TG 22:4_32:0

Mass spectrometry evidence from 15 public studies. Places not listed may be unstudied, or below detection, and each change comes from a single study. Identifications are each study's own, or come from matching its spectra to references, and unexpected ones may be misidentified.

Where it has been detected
- blood plasma (Homo sapiens) — 4 studies
- liver (Mus musculus) — 2 studies
- blood serum (Homo sapiens) — 1 study
- umbilical cord blood plasma (Homo sapiens) — 1 study
- MCF-7 cells (Homo sapiens) — 1 study
- T-47D cells (Homo sapiens) — 1 study
- feces (Homo sapiens) — 1 study
- A549 cells (Homo sapiens) — 1 study
- bone marrow-derived macrophages (Mus musculus) — 1 study
- liver tumor (Mus musculus) — 1 study
- blood plasma (Mus musculus) — 1 study
- white adipose tissue (Myotis lucifugus) — 1 study

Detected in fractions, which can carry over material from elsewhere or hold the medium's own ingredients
- SH-SY5Y cells, endolysosomes (Homo sapiens) — 1 study

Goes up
- long-chain triglyceride ketogenic diet vs control diet [plasma of mice bearing A375 human melanoma xenografts]: 2-fold (n=11)
- LCT-MCT ketogenic diet vs control diet [plasma of mice bearing A375 human melanoma xenografts]: 2-fold (n=10)
- long-chain triglyceride ketogenic diet vs control diet [plasma of mice bearing WM3000 human melanoma xenografts]: 3.4-fold (n=12)
- LCT-MCT ketogenic diet vs control diet [plasma of mice bearing WM3000 human melanoma xenografts]: 3.9-fold (n=12)
- long-chain triglyceride ketogenic diet vs control diet [plasma of mice bearing WM47 human melanoma xenografts]: 2.4-fold (n=7)
- NAFLD vs healthy control [serum of adults from Mexico]: 1.5-fold (n=99)
- acetylated LDL preload vs untreated [bone marrow-derived macrophages from male C57BL/6J mice]: 20-fold (n=4)
- TLR3 ligand (48 h) vs untreated [bone marrow-derived macrophages from male C57BL/6J mice]: 29-fold (n=4)
- TLR4 ligand (48 h) vs untreated [bone marrow-derived macrophages from male C57BL/6J mice]: 34-fold (n=4)
- TLR7 ligand (48 h) vs untreated [bone marrow-derived macrophages from male C57BL/6J mice]: 1.5-fold (n=4); this study has 3 more such comparisons
- TLR3 ligand (24 h) vs untreated [bone marrow-derived macrophages differentiated in culture from C57BL/6J mice]: 5.9-fold (n=4)
- TLR4 ligand (24 h) vs untreated [bone marrow-derived macrophages differentiated in culture from C57BL/6J mice]: 3.3-fold (n=4)
- TLR2 ligand (48 h) vs untreated [bone marrow-derived macrophages differentiated in culture from C57BL/6J mice]: 1.6-fold (n=4)
- TLR3 ligand (48 h) vs untreated [bone marrow-derived macrophages differentiated in culture from C57BL/6J mice]: 38-fold (n=4); this study has 2 more such comparisons
- TLR4 ligand plus interferon-gamma vs untreated, in IFNAR knockout cells [bone marrow-derived macrophages from C57BL/6J mice, IFNAR knockout]: 20-fold (n=4)
- high fat diet vs control diet, both PBS injected [liver of adult male C57BL/6N mice]: 11-fold (n=4)
- tumor vs adjacent liver, high fat diet with diethylnitrosamine [hepatocellular carcinoma tumor tissue of adult male C57BL/6N mice vs liver of adult male C57BL/6N mice]: 2.7-fold (n=4)
- giredestrant (7 days) vs DMSO [human MCF-7 breast cancer cells]: 2.2-fold (n=4)
- giredestrant (1 nM, 7 days) vs DMSO [human MCF-7 breast cancer cells]: 2.9-fold (n=4)
- palbociclib (200 nM, 7 days) vs DMSO [human MCF-7 breast cancer cells]: 2.3-fold (n=4)
- giredestrant plus palbociclib (7 days) vs DMSO [human MCF-7 breast cancer cells]: 8.3-fold (n=4)
- giredestrant (1 nM, 7 days) vs DMSO [human T-47D breast cancer cells]: 2.4-fold (n=4)
- palbociclib (200 nM, 7 days) vs DMSO [human T-47D breast cancer cells]: 1.9-fold (n=4)
- giredestrant plus palbociclib (7 days) vs DMSO [human T-47D breast cancer cells]: 3.1-fold (n=4)